**Lipid profile of freeze-dried globe tomato fruit (Solanum lycopersicum), positive-ion reversed-phase LC-MS**

Globe tomatoes from a grocery store were rinsed, chopped, freeze-dried and ground, and lipids were profiled by reversed-phase LC with quadrupole time-of-flight mass spectrometry in positive ion mode. The edible fruit includes the seeds, which store oil as triacylglycerols.

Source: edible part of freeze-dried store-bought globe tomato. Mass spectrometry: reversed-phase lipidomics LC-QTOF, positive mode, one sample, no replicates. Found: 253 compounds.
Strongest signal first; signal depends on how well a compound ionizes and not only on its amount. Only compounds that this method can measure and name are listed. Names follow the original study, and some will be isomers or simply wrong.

rank	name
1	TG 54:7
2	TG 18:2_18:3_18:3
3	TG 54:6
4	TG 54:5
5	TG 52:4
6	TG 54:9
7	TG 54:4
8	TG 52:5
9	PC 36:4
10	TG 18:0_18:2_18:3
11	PC 34:2
12	PC 36:5
13	PC 36:3
14	TG 52:3
15	PC 34:3
16	TG 16:0_18:3_18:3
17	TG 56:5
18	PC 34:1
19	TG 54:3
20	PE 18:2_18:2
21	DG 18:2_18:3
22	TG 52:2
23	DG 36:4
24	PE 34:2
25	TG 20:0_18:2_18:2
26	PC 18:3_18:3
27	DG 36:3
28	TG 56:6
29	TG 56:3
30	TG 50:2
31	TG 20:1_18:2_18:3
32	PE 16:0_18:3
33	DG 34:2
34	TG 16:1_18:2_18:3
35	PE 18:2_18:3
36	TG 18:1_18:2_20:2
37	TG 50:3
38	PC 36:2
39	TG 54:2
40	TG 18:1_20:1_18:2
41	PI 34:2
42	DG 36:2
43	TG 58:4
44	PC 38:6
45	TG 56:2
46	TG 56:4
47	TG 22:0_18:2_18:3
48	DG 18:3_18:3
49	TG 50:1
50	PC 18:0_18:3
51	DGTS 16:0_18:2
52	PE 36:3
53	TG 58:3
54	TG 50:4
55	TG 52:6
56	TG 16:1_18:3_18:3
57	PC 32:2
58	DG 34:1
59	DG 16:0_18:3
60	TG 50:5
61	PI 32:0
62	TG 17:1_18:2_18:3
63	TG 53:4
64	TG 20:0_18:1_18:3
65	TG 24:0_18:1_18:3
66	TG 51:4
67	TG 51:5
68	LPC 16:0
69	TG 22:0_18:3_18:3
70	TG 16:0_24:0_18:2
71	PE 16:0_18:1
72	TG 24:0_18:2_18:3
73	TG 53:5
74	TG 17:2_18:2_18:3
75	TG 54:8
76	TG 54:1
77	PC 32:1
78	PI 34:1
79	TG 18:2_18:3_20:3
80	PG 16:0_18:1
81	LPC 18:2
82	TG 24:0_18:1_18:2
83	DG 18:0_18:0
84	PG 16:0_18:2
85	TG 52:1
86	DGTS 16:0_18:1
87	PE 18:3_18:3
88	LPC 18:3
89	TG 23:0_18:2_18:2
90	PC 35:2
91	PC 32:3
92	PC 36:1
93	PE 36:4
94	TG 60:6
95	TG 53:3
96	TG 48:2
97	HexCer 18:1;O3/24:0;O
98	TG 51:3
99	TG 50:6
100	PC 33:2
101	DG 18:0_18:2
102	LPC 18:1
103	PC 18:3_20:2
104	PI 36:2
105	TG 23:0_18:2_18:3
106	TG 17:2_18:3_18:3
107	TG 17:0_18:3_18:3
108	Cer 18:1;O3/23:1
109	PC 16:1_18:3
110	PE 36:2
111	HexCer 18:1;O3/26:0;O
112	TG 59:3
113	DG 16:0_18:0
114	PE 36:5
115	TG 21:0_18:2_18:2
116	DG 18:2_20:0
117	TG 20:0_22:0_18:2
118	PE 18:0_18:3
119	TG 21:0_18:2_18:3
120	TG 18:0_18:0_18:0
121	PC 35:3
122	PC 38:4
123	PG 16:0_18:3
124	TG 16:0_22:0_18:1
125	TG 15:0_18:3_18:3
126	PE 18:2_24:0
127	TG 19:1_18:2_18:2
128	TG 19:1_18:2_18:3
129	PE 14:0_18:2
130	DG 18:0_18:3
131	DG 36:1
132	TG 24:0
133	MGDG 18:1_18:3
134	PI 34:3
135	PC 33:3
136	PC 30:2
137	PC 38:3
138	PE 18:2_22:0
139	TG 48:1
140	TG 17:1_17:1_18:2
141	PI 36:4
142	TG 23:0_18:3_18:3
143	PC 35:4
144	TG 48:4
145	MGDG 18:1_18:2
146	TG 57:2
147	TG 18:1_16:2_18:2
148	TG 16:0_24:0_18:1
149	TG 23:0_18:1_18:1
150	TG 48:5
151	TG 51:2
152	LPC 14:0
153	TG 46:2
154	TG 48:3
155	TG 13:1_18:1_18:3
156	CAR 12:1
157	TG 58:6
158	PS 38:3
159	DGDG 18:0_18:3
160	PE 14:0_18:3
161	TG 28:0
162	HexCer 18:1;O3/25:0;O
163	TG 53:2
164	TG 25:0_18:2_18:2
165	DG 34:3
166	PC 33:1
167	DG 18:3_20:0
168	PE 18:2_23:0
169	TG 52:0
170	PI 36:3
171	MGDG 18:1_18:1
172	PC O-37:1
173	TG 56:0
174	HexCer 18:1;O3/23:0;O
175	TG 49:2
176	PC O-44:2
177	TG 46:1
178	Cer 18:1;O3/23:0
179	PE 18:3_24:0
180	TG 25:0_18:1_18:2
181	PI 36:5
182	TG 62:3
183	DG 18:2_20:1
184	MGDG 16:0_18:2
185	PS 38:2
186	PE 18:2_20:0
187	LPC 18:0
188	Cer 18:1;O3/24:0
189	PS 36:3
190	PC 38:2
191	TG 46:3
192	Cer 18:2;O2/16:1
193	TG 55:3
194	PC 35:1
195	PE 18:3_20:0
196	PE 38:7
197	TG 55:2
198	DG 18:2_22:0
199	Cer 18:1;O3/25:0
200	PE 18:3_22:0
201	PC 35:5
202	PE 15:0_18:2
203	TG 42:3
204	PC 33:4
205	TG 46:5
206	AcylGlcADG 52:5
207	PE 35:2
208	Cer 18:0;O3/24:0
209	TG 55:1
210	PE 36:1
211	PG 18:2_18:3
212	TG 56:7
213	PC 32:0
214	TG 49:1
215	CAR 10:1
216	PE 15:0_18:3
217	Cer 34:1;O2
218	TG 46:4
219	LPE 16:0
220	TG 44:1
221	LPE 18:2
222	AcylGlcADG 18:2_16:0_18:2
223	PC 30:0
224	CAR 14:1
225	LPE 18:3
226	HBMP 16:0_18:2_18:2
227	CAR 10:0
228	PE 40:9
229	PC 34:4
230	Cer 18:1;O3/25:1
231	LPC 16:1
232	CAR 14:2
233	PS 40:3
234	GlcCer 18:1;O2/24:1
235	PC 34:0
236	PC 37:2
237	TG 53:1
238	GlcADG 16:0_18:2
239	LPC 20:1
240	LPC 20:0
241	CE 20:3
242	PS 42:2
243	TG 53:0
244	LPE 22:0
245	LPC 20:2
246	LPC 17:1
247	LPC 20:3
248	TG 60:5
249	TG 56:8
250	LPC 20:4
251	CE 22:6
252	SM 40:0;O2
253	SM 39:1;O2

Triacylglycerols dominate, led by polyunsaturated species such as TG 54:7, 18:2_18:3_18:3 and 54:6, consistent with the linoleic-rich oil of tomato seeds. Phosphatidylcholines and smaller amounts of diacylglycerols, phosphatidylethanolamines and the betaine lipid DGTS are also detected.